== HTH-type transcriptional regulator HexR (hexR), Pseudomonas putida ==

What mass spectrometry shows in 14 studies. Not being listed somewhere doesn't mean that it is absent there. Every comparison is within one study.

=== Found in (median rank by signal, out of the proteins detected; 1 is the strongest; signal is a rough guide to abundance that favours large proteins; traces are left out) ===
- cultured cells	rank 1000 of 2000 (14 studies, middle half 790 to 1200)

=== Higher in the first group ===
- Pseudomonas putida KT2440 strain HGL0496 cultured in M9 glucose medium; isoprenol vs no isoprenol: 2-fold (n=3)
- Pseudomonas putida KT2440 strain HGL0638 cultured in M9 glucose medium; isoprenol vs no isoprenol: 2-fold (n=3)
- Pseudomonas putida KT2440 strain HGL0640 cultured in M9 glucose medium; isoprenol vs no isoprenol: 3.5-fold (n=3)
- Pseudomonas putida KT2440 engineered strain 2595; 24 h vs 8 h in tubes: 2.7-fold (n=3)
- Pseudomonas putida KT2440 engineered strain 2595; 48 h vs 8 h in tubes: 2.9-fold (n=3)
- Pseudomonas putida KT2440 cells in early exponential growth; 0.2 mM NaF vs no NaF in crcB deletion: 1.5-fold (n=3)

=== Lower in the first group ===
- Pseudomonas putida KT2440 wild-type strain cultures; acetate vs glucose as carbon source: 1.6-fold (n=3)
- Pseudomonas putida KT2440 wild-type strain cultures; glucose with acetate vs glucose alone: 2.2-fold (n=3)
- Pseudomonas putida KT2440 CRISPRi strains engineered for isoprenol production; CRISPRi PP_0368+PP_0528+PP_0812 vs control strain: 49-fold (n=3)
- Pseudomonas putida KT2440 CRISPRi strains engineered for isoprenol production; CRISPRi PP_0368+PP_0751+PP_0812 vs control strain: 4.3-fold (n=3)
- Pseudomonas putida KT2440 CRISPRi strains engineered for isoprenol production; CRISPRi PP_0368+PP_0751+PP_0813 vs control strain: 3.4-fold (n=3)
- Pseudomonas putida KT2440 CRISPRi strains engineered for isoprenol production; CRISPRi PP_0368+PP_0812+PP_0814 vs control strain: 19-fold (n=3); this study has 4 more such comparisons